# MRPL4 Mitochondrial ribosomal protein L4, Sus scrofa

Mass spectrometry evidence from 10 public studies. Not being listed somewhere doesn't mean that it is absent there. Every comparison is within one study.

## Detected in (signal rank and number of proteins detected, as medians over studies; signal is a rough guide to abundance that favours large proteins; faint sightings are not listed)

  anterior pituitary cells	#1700 of 6400 (1 study)
  duodenum	#1400 of 3500 (1 study)
  left ventricle	#1900 of 5000 (1 study)
  right ventricle	#2100 of 5000 (1 study)
  cecum	#1900 of 3500 (1 study)
  distal colon	#1900 of 3200 (1 study)
  kidney	#2000 of 3300 (1 study)
  left atrium	#2500 of 5200 (1 study)
  right atrium	#2600 of 5200 (1 study)
  jejunum	#2100 of 3500 (1 study)
  pancreatic ductal organoids	#3600 of 8300 (1 study)
  pituitary gland	#3200 of 6400 (1 study)
  liver	#3200 of 5600 (1 study)
  longissimus dorsi muscle	#3100 of 5100 (1 study)
  pancreas	#3700 of 6500 (2 studies, 3100 to 4300)

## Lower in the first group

  6 months vs 0 months old, small-body Lijiang pigs — longissimus dorsi muscle of small-body Lijiang pigs — 3× (n=3)